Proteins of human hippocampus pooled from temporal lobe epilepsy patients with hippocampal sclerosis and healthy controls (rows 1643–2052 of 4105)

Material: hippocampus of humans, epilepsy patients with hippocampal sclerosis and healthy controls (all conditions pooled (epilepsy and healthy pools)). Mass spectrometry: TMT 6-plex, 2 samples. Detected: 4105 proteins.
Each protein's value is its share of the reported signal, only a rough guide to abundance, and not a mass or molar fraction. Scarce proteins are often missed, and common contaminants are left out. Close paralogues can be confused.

Probable bifunctional dTTP/UTP pyrophosphatase/methyltransferase protein (ASMTL): 88 ppm; Spliceosome RNA helicase DDX39B (DDX39B): 88 ppm; Small ubiquitin-related modifier 2 (SUMO2): 88 ppm; Proline-rich protein 36 (PRR36): 88 ppm; Coronin-7 (CORO7): 87 ppm; Triple functional domain protein (TRIO): 87 ppm; Eukaryotic translation initiation factor 3 subunit I (EIF3I): 87 ppm; Serine/threonine-protein kinase WNK2 (WNK2): 87 ppm; Cullin-1 (CUL1): 87 ppm.
Glutamate receptor ionotropic, NMDA 2B (GRIN2B): 87 ppm; Choline dehydrogenase, mitochondrial (CHDH): 87 ppm; Pleckstrin homology domain-containing family B member 1 (PLEKHB1): 87 ppm; N-terminal EF-hand calcium-binding protein 2 (NECAB2): 87 ppm; D-dopachrome decarboxylase (DDT): 87 ppm; Vesicular inhibitory amino acid transporter (SLC32A1): 87 ppm; Acylphosphatase-1 (ACYP1): 86 ppm; NADH dehydrogenase [ubiquinone] 1 beta subcomplex subunit 3 (NDUFB3): 86 ppm; Inositol polyphosphate-4-phosphatase type I A (INPP4A): 86 ppm.
Serine/threonine-protein phosphatase CPPED1 (CPPED1): 86 ppm; Tropomodulin-1 (TMOD1): 86 ppm; Cytospin-B (SPECC1): 86 ppm; Disks large-associated protein 4 (DLGAP4): 86 ppm; Stomatin (STOM): 86 ppm; Small VCP/p97-interacting protein (SVIP): 86 ppm; N-acetyl-D-glucosamine kinase (NAGK): 86 ppm; Serine hydroxymethyltransferase, mitochondrial (SHMT2): 86 ppm; Serine/threonine-protein kinase 32C (STK32C): 86 ppm.
RalBP1-associated Eps domain-containing protein 2 (REPS2): 85 ppm; Ras-related protein Rab-18 (RAB18): 85 ppm; Protein BRICK1 (BRK1): 85 ppm; Cell adhesion molecule 1 (CADM1): 85 ppm; 1-acyl-sn-glycerol-3-phosphate acyltransferase gamma (AGPAT3): 85 ppm; Trifunctional purine biosynthetic protein adenosine-3 (GART): 85 ppm; Small ribosomal subunit protein eS6 (RPS6): 85 ppm; Ubiquitin-associated protein 2-like (UBAP2L): 84 ppm; Epoxide hydrolase 1 (EPHX1): 84 ppm.
Regulator of microtubule dynamics protein 3 (RMDN3): 84 ppm; OCIA domain-containing protein 1 (OCIAD1): 84 ppm; Tubulin-specific chaperone E (TBCE): 84 ppm; Protein SEC13 homolog (SEC13): 84 ppm; Nuclear ubiquitous casein and cyclin-dependent kinase substrate 1 (NUCKS1): 84 ppm; Sodium-driven chloride bicarbonate exchanger (SLC4A10): 84 ppm; Golgin subfamily A member 3 (GOLGA3): 83 ppm; Ubiquitin-conjugating enzyme E2 K (UBE2K): 83 ppm; COP9 signalosome complex subunit 8 (COPS8): 83 ppm.
LIM domain only protein 7 (LMO7): 83 ppm; Signal recognition particle subunit SRP72 (SRP72): 82 ppm; Hydroxymethylglutaryl-CoA lyase, mitochondrial (HMGCL): 82 ppm; Mitochondrial-processing peptidase subunit beta (PMPCB): 82 ppm; Thiosulfate sulfurtransferase (TST): 82 ppm; Importin subunit alpha-7 (KPNA6): 82 ppm; Pre-B-cell leukemia transcription factor-interacting protein 1 (PBXIP1): 82 ppm; Saccharopine dehydrogenase-like oxidoreductase (SCCPDH): 82 ppm; Glutaredoxin-related protein 5, mitochondrial (GLRX5): 82 ppm.
CXXC motif containing zinc binding protein (CZIB): 82 ppm; Glutamate receptor 3 (GRIA3): 82 ppm; Complex I assembly factor ACAD9, mitochondrial (ACAD9): 82 ppm; Ryanodine receptor 2 (RYR2): 82 ppm; ATP synthase mitochondrial F1 complex assembly factor 1 (ATPAF1): 81 ppm; Nucleobindin-1 (NUCB1): 81 ppm; Aminoacyl tRNA synthase complex-interacting multifunctional protein 1 (AIMP1): 81 ppm; Homer protein homolog 2 (HOMER2): 81 ppm; Cystathionine beta-synthase-like protein (CBSL): 81 ppm.
NADH-cytochrome b5 reductase 2 (CYB5R2): 81 ppm; Methylosome protein WDR77 (WDR77): 81 ppm; WAS/WASL-interacting protein family member 2 (WIPF2): 81 ppm; Rho GTPase-activating protein 21 (ARHGAP21): 81 ppm; Protein FAM171B (FAM171B): 81 ppm; Inositol polyphosphate 5-phosphatase OCRL (OCRL): 81 ppm; Small ubiquitin-related modifier 3 (SUMO3): 80 ppm; Actin-associated protein FAM107A (FAM107A): 80 ppm; Inositol-trisphosphate 3-kinase A (ITPKA): 80 ppm.
DnaJ homolog subfamily C member 7 (DNAJC7): 80 ppm; Ragulator complex protein LAMTOR2 (LAMTOR2): 80 ppm; DNA-dependent protein kinase catalytic subunit (PRKDC): 80 ppm; Superkiller complex protein 8 (SKIC8): 80 ppm; Adenosine 5'-monophosphoramidase HINT3 (HINT3): 80 ppm; Phosphomannomutase 1 (PMM1): 80 ppm; Large ribosomal subunit protein uL18 (RPL5): 80 ppm; Interleukin enhancer-binding factor 2 (ILF2): 80 ppm; COP9 signalosome complex subunit 3 (COPS3): 80 ppm.
Phosphomevalonate kinase (PMVK): 80 ppm; Rho GTPase-activating protein 26 (ARHGAP26): 80 ppm; Lysosomal alpha-glucosidase (GAA): 80 ppm; Eukaryotic translation initiation factor 3 subunit J (EIF3J): 79 ppm; Sideroflexin-5 (SFXN5): 79 ppm; PRKCA-binding protein (PICK1): 79 ppm; Ubiquitin-like modifier-activating enzyme 5 (UBA5): 79 ppm; DNA fragmentation factor subunit alpha (DFFA): 79 ppm; Protein flightless-1 homolog (FLII): 79 ppm.
Ras-related protein Rab-23 (RAB23): 79 ppm; Twinfilin-1 (TWF1): 79 ppm; Brefeldin A-inhibited guanine nucleotide-exchange protein 2 (ARFGEF2): 79 ppm; Diacylglycerol kinase beta (DGKB): 79 ppm; Glutaryl-CoA dehydrogenase, mitochondrial (GCDH): 79 ppm; Glutamate--cysteine ligase regulatory subunit (GCLM): 79 ppm; Perilipin-4 (PLIN4): 78 ppm; Pirin (PIR): 78 ppm; Adenosine 5'-monophosphoramidase HINT2 (HINT2): 78 ppm.
Thiol S-methyltransferase TMT1A (TMT1A): 78 ppm; Extended synaptotagmin-2 (ESYT2): 78 ppm; Serpin B9 (SERPINB9): 78 ppm; sn-1-specific diacylglycerol lipase ABHD11 (ABHD11): 78 ppm; STAM-binding protein (STAMBP): 78 ppm; NADH dehydrogenase [ubiquinone] 1 beta subcomplex subunit 4 (NDUFB4): 78 ppm; Small ribosomal subunit protein uS15 (RPS13): 78 ppm; DnaJ homolog subfamily C member 11 (DNAJC11): 78 ppm; Deubiquitinating protein VCPIP1 (VCPIP1): 78 ppm.
Engulfment and cell motility protein 2 (ELMO2): 77 ppm; Coxsackievirus and adenovirus receptor (CXADR): 77 ppm; Glutathione S-transferase Mu 5 (GSTM5): 77 ppm; Dolichyl-diphosphooligosaccharide--protein glycosyltransferase subunit 1 (RPN1): 77 ppm; Rho guanine nucleotide exchange factor 6 (ARHGEF6): 77 ppm; Diacylglycerol kinase zeta (DGKZ): 77 ppm; Secretory carrier-associated membrane protein 1 (SCAMP1): 77 ppm; Collagen alpha-1(IV) chain (COL4A1): 77 ppm; Tumor susceptibility gene 101 protein (TSG101): 77 ppm.
Heat shock protein beta-8 (HSPB8): 77 ppm; Protein LZIC (LZIC): 76 ppm; SUMO-activating enzyme subunit 2 (UBA2): 76 ppm; RNA-binding protein 14 (RBM14): 76 ppm; Nectin-1 (NECTIN1): 76 ppm; Peroxiredoxin-4 (PRDX4): 76 ppm; PDZ and LIM domain protein 5 (PDLIM5): 76 ppm; RNA-binding protein Nova-1 (NOVA1): 76 ppm; Trafficking protein particle complex subunit 2-like protein (TRAPPC2L): 76 ppm.
Mitochondrial disaggregase (CLPB): 76 ppm; Connector enhancer of kinase suppressor of ras 2 (CNKSR2): 76 ppm; CTP synthase 1 (CTPS1): 76 ppm; CLIP-associating protein 1 (CLASP1): 76 ppm; Signal recognition particle subunit SRP54 (SRP54): 76 ppm; Neurabin-1 (PPP1R9A): 76 ppm; Alpha-ketoglutarate dehydrogenase component 4 (KGD4): 75 ppm; Membrane protein MLC1 (MLC1): 75 ppm; Histone H2A type 1 (H2AC11): 75 ppm.
E3 ubiquitin-protein ligase NEDD4-like (NEDD4L): 75 ppm; V-type proton ATPase subunit G 1 (ATP6V1G1): 75 ppm; Mitochondrial import inner membrane translocase subunit Tim8 A (TIMM8A): 75 ppm; Sphingomyelin phosphodiesterase 3 (SMPD3): 75 ppm; Large ribosomal subunit protein uL15 (RPL27A): 75 ppm; Signal recognition particle 9 kDa protein (SRP9): 75 ppm; Rap1 GTPase-activating protein 2 (RAP1GAP2): 75 ppm; 5'-3' exonuclease PLD3 (PLD3): 74 ppm; Calcium/calmodulin-dependent protein kinase kinase 1 (CAMKK1): 74 ppm.
Plasma membrane ascorbate-dependent reductase CYBRD1 (CYBRD1): 74 ppm; GTPase-activating protein and VPS9 domain-containing protein 1 (GAPVD1): 74 ppm; Syntenin-1 (SDCBP): 74 ppm; Immunoglobulin superfamily member 21 (IGSF21): 74 ppm; Large ribosomal subunit protein uL13 (RPL13A): 74 ppm; Dual specificity mitogen-activated protein kinase kinase 6 (MAP2K6): 74 ppm; Signal-induced proliferation-associated 1-like protein 1 (SIPA1L1): 74 ppm; Protein PBDC1 (PBDC1): 74 ppm; Cyclin-G-associated kinase (GAK): 74 ppm.
Eukaryotic translation initiation factor 3 subunit B (EIF3B): 73 ppm; N-terminal EF-hand calcium-binding protein 1 (NECAB1): 73 ppm; Protein transport protein Sec23A (SEC23A): 73 ppm; Phosphatidylinositol-3-phosphate phosphatase MTMR1 (MTMR1): 73 ppm; Immunoglobulin heavy constant gamma 4 (IGHG4): 73 ppm; Opalin (OPALIN): 73 ppm; Serine/threonine-protein kinase MARK1 (MARK1): 73 ppm; Hepatoma-derived growth factor-related protein 3 (HDGFL3): 73 ppm; Phosphoglycerate mutase 2 (PGAM2): 73 ppm.
Ras-related protein Rab-27B (RAB27B): 73 ppm; Aminoacylase-1 (ACY1): 73 ppm; Neutrophil defensin 1 (DEFA1): 73 ppm; Branched-chain-amino-acid aminotransferase, cytosolic (BCAT1): 73 ppm; Ribosome-binding protein 1 (RRBP1): 73 ppm; GDP-L-fucose synthase (GFUS): 73 ppm; GTPase HRas (HRAS): 72 ppm; Replication protein A 70 kDa DNA-binding subunit (RPA1): 72 ppm; Cytochrome b-c1 complex subunit 8 (UQCRQ): 72 ppm.
Dystroglycan 1 (DAG1): 72 ppm; Tumor protein D53 (TPD52L1): 72 ppm; Large proline-rich protein BAG6 (BAG6): 72 ppm; Eukaryotic translation initiation factor 1A, Y-chromosomal (EIF1AY): 72 ppm; Ubiquitin carboxyl-terminal hydrolase CYLD (CYLD): 72 ppm; Cysteine and glycine-rich protein 2 (CSRP2): 72 ppm; Cell cycle and apoptosis regulator protein 2 (CCAR2): 72 ppm; Coatomer subunit gamma-1 (COPG1): 72 ppm; Translocation protein SEC62 (SEC62): 72 ppm.
Ubiquitin-like protein 4A (UBL4A): 72 ppm; Regulator of microtubule dynamics protein 1 (RMDN1): 71 ppm; G-rich sequence factor 1 (GRSF1): 71 ppm; Bifunctional coenzyme A synthase (COASY): 71 ppm; Eukaryotic translation initiation factor 4B (EIF4B): 71 ppm; Translin (TSN): 71 ppm; Charged multivesicular body protein 1a (CHMP1A): 71 ppm; Polyribonucleotide nucleotidyltransferase 1, mitochondrial (PNPT1): 71 ppm; Cytochrome c oxidase subunit 2 (MT-CO2): 71 ppm.
Serine/arginine-rich splicing factor 7 (SRSF7): 71 ppm; Large ribosomal subunit protein eL42 (RPL36A): 71 ppm; Striatin-4 (STRN4): 71 ppm; Superkiller complex protein 3 (SKIC3): 71 ppm; Endoplasmic reticulum resident protein 44 (ERP44): 71 ppm; Enoyl-CoA delta isomerase 2 (ECI2): 71 ppm; Glutamate receptor ionotropic, NMDA 1 (GRIN1): 71 ppm; Persulfide dioxygenase ETHE1, mitochondrial (ETHE1): 70 ppm; Heterogeneous nuclear ribonucleoprotein A0 (HNRNPA0): 70 ppm.
E3 UFM1-protein ligase 1 (UFL1): 70 ppm; 2-oxoisovalerate dehydrogenase subunit beta, mitochondrial (BCKDHB): 70 ppm; ADP-ribosylation factor-like protein 15 (ARL15): 70 ppm; Vacuolar protein sorting-associated protein 26B (VPS26B): 70 ppm; BTB/POZ domain-containing protein 8 (BTBD8): 70 ppm; Large ribosomal subunit protein uL3 (RPL3): 70 ppm; Heterogeneous nuclear ribonucleoprotein H2 (HNRNPH2): 70 ppm; Elongation factor G, mitochondrial (GFM1): 70 ppm; AP-1 complex subunit gamma-1 (AP1G1): 70 ppm.
Serine beta-lactamase-like protein LACTB, mitochondrial (LACTB): 70 ppm; Activated RNA polymerase II transcriptional coactivator p15 (SUB1): 70 ppm; von Willebrand factor A domain-containing protein 5A (VWA5A): 70 ppm; Vacuolar protein sorting-associated protein 33B (VPS33B): 70 ppm; Amyloid-beta A4 precursor protein-binding family A member 1 (APBA1): 70 ppm; NEDD8-activating enzyme E1 regulatory subunit (NAE1): 70 ppm; Small ribosomal subunit protein uS10 (RPS20): 69 ppm; Ras GTPase-activating-like protein IQGAP1 (IQGAP1): 69 ppm; Copine-2 (CPNE2): 69 ppm.
Proteasome subunit beta type-1 (PSMB1): 69 ppm; 5'-nucleotidase domain-containing protein 3 (NT5DC3): 69 ppm; 1-phosphatidylinositol 4,5-bisphosphate phosphodiesterase delta-3 (PLCD3): 69 ppm; Protein phosphatase 1 regulatory subunit 1B (PPP1R1B): 69 ppm; Protein VAC14 homolog (VAC14): 69 ppm; Barrier-to-autointegration factor (BANF1): 69 ppm; NADH dehydrogenase [ubiquinone] 1 beta subcomplex subunit 5, mitochondrial (NDUFB5): 69 ppm; E3 ubiquitin-protein ligase TRIM9 (TRIM9): 69 ppm; SPRY domain-containing protein 4 (SPRYD4): 69 ppm.
Large ribosomal subunit protein eL22 (RPL22): 68 ppm; Ubiquitin carboxyl-terminal hydrolase 10 (USP10): 68 ppm; Myelin-associated oligodendrocyte basic protein (MOBP): 68 ppm; Dedicator of cytokinesis protein 4 (DOCK4): 68 ppm; A-kinase anchor protein 7 isoform gamma (AKAP7): 68 ppm; NADH dehydrogenase [ubiquinone] 1 beta subcomplex subunit 1 (NDUFB1): 68 ppm; Sorting nexin-27 (SNX27): 68 ppm; Sorting and assembly machinery component 50 homolog (SAMM50): 68 ppm; 28 kDa heat- and acid-stable phosphoprotein (PDAP1): 68 ppm.
IQ motif and SEC7 domain-containing protein 2 (IQSEC2): 68 ppm; Coatomer subunit zeta-1 (COPZ1): 68 ppm; Serine/threonine-protein phosphatase PGAM5, mitochondrial (PGAM5): 68 ppm; Tubulin alpha-1C chain (TUBA1C): 68 ppm; TATA-binding protein-associated factor 2N (TAF15): 68 ppm; Striatin (STRN): 68 ppm; Pleckstrin homology domain-containing family A member 1 (PLEKHA1): 67 ppm; COP9 signalosome complex subunit 1 (GPS1): 67 ppm; Phosphatidylinositol 3-kinase regulatory subunit alpha (PIK3R1): 67 ppm.
Immunoglobulin heavy constant gamma 3 (IGHG3): 67 ppm; Small COPII coat GTPase SAR1A (SAR1A): 67 ppm; Lysophospholipase-like protein 1 (LYPLAL1): 67 ppm; Plexin-B1 (PLXNB1): 67 ppm; Large ribosomal subunit protein uL16 (RPL10): 67 ppm; Prostamide/prostaglandin F synthase (PRXL2B): 67 ppm; NADH dehydrogenase [ubiquinone] 1 beta subcomplex subunit 8, mitochondrial (NDUFB8): 67 ppm; Synaptosomal-associated protein 29 (SNAP29): 66 ppm; Spectrin alpha chain, erythrocytic 1 (SPTA1): 66 ppm.
Galactokinase (GALK1): 66 ppm; Disintegrin and metalloproteinase domain-containing protein 11 (ADAM11): 66 ppm; SRA stem-loop-interacting RNA-binding protein, mitochondrial (SLIRP): 66 ppm; TIP41-like protein (TIPRL): 66 ppm; Secretory carrier-associated membrane protein 5 (SCAMP5): 66 ppm; Protein kinase C delta type (PRKCD): 66 ppm; SUMO-activating enzyme subunit 1 (SAE1): 66 ppm; WAS protein family homolog 2 (WASH2P): 66 ppm; Major prion protein (PRNP): 66 ppm.
Gamma-glutamyl hydrolase (GGH): 66 ppm; Immunoglobulin lambda-1 light chain (P0DOX8): 66 ppm; Signal recognition particle 14 kDa protein (SRP14): 66 ppm; Leucine-rich glioma-inactivated protein 1 (LGI1): 66 ppm; Myeloid leukemia factor 2 (MLF2): 66 ppm; Peflin (PEF1): 66 ppm; Ras-related protein Rab-22A (RAB22A): 66 ppm; Myosin light chain 6B (MYL6B): 65 ppm; Protein S100-A1 (S100A1): 65 ppm.
Glycine cleavage system H protein, mitochondrial (GCSH): 65 ppm; Ubiquitin-like modifier-activating enzyme ATG7 (ATG7): 65 ppm; Annexin A3 (ANXA3): 65 ppm; Retinol-binding protein 1 (RBP1): 65 ppm; Mesencephalic astrocyte-derived neurotrophic factor (MANF): 65 ppm; Thioredoxin, mitochondrial (TXN2): 65 ppm; Parathymosin (PTMS): 65 ppm; Guanine nucleotide-binding protein G(z) subunit alpha (GNAZ): 65 ppm; Beta-centractin (ACTR1B): 65 ppm.
Sortilin (SORT1): 65 ppm; Phosphatidylinositol 5-phosphate 4-kinase type-2 gamma (PIP4K2C): 65 ppm; Scaffold protein ILK (ILK): 65 ppm; Integrin beta-8 (ITGB8): 65 ppm; THO complex subunit 3 (THOC3): 65 ppm; NADH dehydrogenase [ubiquinone] 1 beta subcomplex subunit 7 (NDUFB7): 65 ppm; F-box only protein 41 (FBXO41): 65 ppm; Plakophilin-4 (PKP4): 65 ppm; Coatomer subunit beta (COPB1): 64 ppm.
Regulator of G-protein signaling 6 (RGS6): 64 ppm; Dynactin subunit 5 (DCTN5): 64 ppm; Small ribosomal subunit protein uS12 (RPS23): 64 ppm; Casein kinase II subunit alpha (CSNK2A1): 64 ppm; Glutamate receptor 1 (GRIA1): 64 ppm; Nischarin (NISCH): 64 ppm; RNA-binding protein Musashi homolog 2 (MSI2): 64 ppm; Prefoldin subunit 4 (PFDN4): 64 ppm; Membrane-associated guanylate kinase, WW and PDZ domain-containing protein 1 (MAGI1): 64 ppm.
Dynamin-2 (DNM2): 64 ppm; Alpha-1-antichymotrypsin (SERPINA3): 64 ppm; Thioredoxin domain-containing protein 12 (TXNDC12): 64 ppm; EH domain-binding protein 1 (EHBP1): 64 ppm; Zyxin (ZYX): 64 ppm; Neuronal pentraxin-2 (NPTX2): 64 ppm; DnaJ homolog subfamily A member 4 (DNAJA4): 64 ppm; Mitochondrial adenyl nucleotide antiporter SLC25A25 (SLC25A25): 64 ppm; Nucleobindin-2 (NUCB2): 64 ppm.
Kininogen-1 (KNG1): 64 ppm; Metabotropic glutamate receptor 2 (GRM2): 64 ppm; Poly(U)-binding-splicing factor PUF60 (PUF60): 64 ppm; Transthyretin (TTR): 64 ppm; Inactive phospholipase C-like protein 2 (PLCL2): 64 ppm; TBC1 domain family member 17 (TBC1D17): 63 ppm; Histone deacetylase 11 (HDAC11): 63 ppm; Disco-interacting protein 2 homolog B (DIP2B): 63 ppm; Phosphatidylinositol-binding clathrin assembly protein (PICALM): 63 ppm.
Protein CutA (CUTA): 63 ppm; E3 ubiquitin-protein ligase UBR4 (UBR4): 63 ppm; Protein S100-A9 (S100A9): 63 ppm; Isoamyl acetate-hydrolyzing esterase 1 homolog (IAH1): 63 ppm; Rab11 family-interacting protein 5 (RAB11FIP5): 62 ppm; Islet cell autoantigen 1 (ICA1): 62 ppm; Calcium-binding and coiled-coil domain-containing protein 1 (CALCOCO1): 62 ppm; Homer protein homolog 3 (HOMER3): 62 ppm; Methyl-CpG-binding protein 2 (MECP2): 62 ppm.
NADH dehydrogenase [ubiquinone] 1 beta subcomplex subunit 11, mitochondrial (NDUFB11): 62 ppm; Peptidyl-prolyl cis-trans isomerase-like 3 (PPIL3): 62 ppm; Allograft inflammatory factor 1-like (AIF1L): 62 ppm; 26S proteasome non-ATPase regulatory subunit 12 (PSMD12): 62 ppm; Nucleosome assembly protein 1-like 5 (NAP1L5): 62 ppm; Brefeldin A-inhibited guanine nucleotide-exchange protein 3 (ARFGEF3): 62 ppm; Splicing factor U2AF 65 kDa subunit (U2AF2): 62 ppm; Protein TANC2 (TANC2): 62 ppm; Peroxisomal biogenesis factor 19 (PEX19): 62 ppm.
Mitochondrial import inner membrane translocase subunit Tim10 (TIMM10): 62 ppm; Eukaryotic translation initiation factor 4 gamma 3 (EIF4G3): 62 ppm; A-kinase anchor protein SPHKAP (SPHKAP): 62 ppm; Isopentenyl-diphosphate Delta-isomerase 1 (IDI1): 62 ppm; 6-phosphofructo-2-kinase/fructose-2,6-bisphosphatase 2 (PFKFB2): 62 ppm; DnaJ homolog subfamily B member 11 (DNAJB11): 62 ppm; Gamma-aminobutyric acid type B receptor subunit 1 (GABBR1): 61 ppm; Protein FAM114A2 (FAM114A2): 61 ppm; 2-aminoethanethiol dioxygenase (ADO): 61 ppm.
Heterogeneous nuclear ribonucleoprotein F (HNRNPF): 61 ppm; Arfaptin-2 (ARFIP2): 61 ppm; Protein unc-13 homolog A (UNC13A): 61 ppm; Bisphosphoglycerate mutase (BPGM): 61 ppm; Enhancer of rudimentary homolog (ERH): 61 ppm; Trans-3-hydroxy-L-proline dehydratase (L3HYPDH): 61 ppm; Geranylgeranyl pyrophosphate synthase (GGPS1): 60 ppm; Splicing factor 3A subunit 1 (SF3A1): 60 ppm; Peptidyl-prolyl cis-trans isomerase FKBP2 (FKBP2): 60 ppm.
Serine/threonine-protein kinase B-raf (BRAF): 60 ppm; Adipose-secreted signaling protein (ADISSP): 60 ppm; Neutral cholesterol ester hydrolase 1 (NCEH1): 60 ppm; Charged multivesicular body protein 4a (CHMP4A): 60 ppm; Protein arginine N-methyltransferase 5 (PRMT5): 60 ppm; A-kinase anchor protein 5 (AKAP5): 60 ppm; Fumarylacetoacetase (FAH): 60 ppm; Proenkephalin-B (PDYN): 60 ppm; Leucine carboxyl methyltransferase 1 (LCMT1): 60 ppm.
Proteasome inhibitor PI31 subunit (PSMF1): 60 ppm; SH3 and PX domain-containing protein 2A (SH3PXD2A): 60 ppm; Superkiller complex protein 2 (SKIC2): 60 ppm; Inositol polyphosphate 1-phosphatase (INPP1): 60 ppm; STE20/SPS1-related proline-alanine-rich protein kinase (STK39): 60 ppm; N-alpha-acetyltransferase 50 (NAA50): 60 ppm; Protein MIX23 (MIX23): 59 ppm; RING finger protein 214 (RNF214): 59 ppm; Rho guanine nucleotide exchange factor 12 (ARHGEF12): 59 ppm.
NudC domain-containing protein 3 (NUDCD3): 59 ppm; Oxysterol-binding protein-related protein 8 (OSBPL8): 59 ppm; Eukaryotic translation initiation factor 1 (EIF1): 59 ppm; Thioredoxin domain-containing protein 5 (TXNDC5): 59 ppm; Phosphatidylinositol-3,5-bisphosphate 3-phosphatase MTMR2 (MTMR2): 59 ppm; CDGSH iron-sulfur domain-containing protein 2 (CISD2): 59 ppm; Tax1-binding protein 3 (TAX1BP3): 59 ppm; Dickkopf-related protein 3 (DKK3): 59 ppm; Galectin-3-binding protein (LGALS3BP): 59 ppm.
Ubiquinone biosynthesis protein COQ9, mitochondrial (COQ9): 58 ppm; Choline transporter-like protein 1 (SLC44A1): 58 ppm; Palladin (PALLD): 58 ppm; Thymocyte nuclear protein 1 (THYN1): 58 ppm; Transportin-1 (TNPO1): 58 ppm; EGF-like repeat and discoidin I-like domain-containing protein 3 (EDIL3): 58 ppm; Endonuclease domain-containing 1 protein (ENDOD1): 58 ppm; WD repeat and FYVE domain-containing protein 1 (WDFY1): 58 ppm; Uroporphyrinogen-III synthase (Mgu): 58 ppm.
AP-3 complex subunit sigma-1 (AP3S1): 58 ppm; Actin-related protein 10 (ACTR10): 58 ppm; NADPH--cytochrome P450 reductase (POR): 57 ppm; Guanine nucleotide-binding protein G(I)/G(S)/G(O) subunit gamma-7 (GNG7): 57 ppm; Phospholipid phosphatase-related protein type 4 (PLPPR4): 57 ppm; Liprin-alpha-4 (PPFIA4): 57 ppm; Small nuclear ribonucleoprotein Sm D3 (SNRPD3): 57 ppm; Proteasome subunit beta type-4 (PSMB4): 57 ppm; Short-chain specific acyl-CoA dehydrogenase, mitochondrial (ACADS): 57 ppm.
Protein DDI1 homolog 2 (DDI2): 57 ppm; Geranylgeranyl transferase type-2 subunit alpha (RABGGTA): 57 ppm; Collagen alpha-2(I) chain (COL1A2): 57 ppm; NADH dehydrogenase [ubiquinone] 1 alpha subcomplex subunit 11 (NDUFA11): 57 ppm; BolA-like protein 2 (BOLA2): 57 ppm; Syndetin (VPS50): 57 ppm; DIS3-like exonuclease 2 (DIS3L2): 57 ppm; Receptor-type tyrosine-protein phosphatase N2 (PTPRN2): 57 ppm; Ataxin-2-like protein (ATXN2L): 57 ppm.
26S proteasome non-ATPase regulatory subunit 9 (PSMD9): 56 ppm; Eukaryotic peptide chain release factor subunit 1 (ETF1): 56 ppm; Arf-GAP domain and FG repeat-containing protein 2 (AGFG2): 56 ppm; Leucine zipper protein 1 (LUZP1): 56 ppm; Lysosomal acid glucosylceramidase (GBA1): 56 ppm.